# RPS3A – Small ribosomal subunit protein eS1 in Felis catus

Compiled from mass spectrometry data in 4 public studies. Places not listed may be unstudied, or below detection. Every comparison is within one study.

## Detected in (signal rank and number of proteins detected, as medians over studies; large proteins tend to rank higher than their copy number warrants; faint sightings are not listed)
• renal medulla [rank 410 of 2400 (1 study)]
• connective tissue [rank 360 of 1800 (1 study)]
• renal cortex [rank 500 of 2600 (1 study)]
• oocytes [rank 790 of 3200 (1 study)]
• skeletal muscle [rank 880 of 2100 (1 study)]
• blood serum [rank 940 of 1600 (1 study)]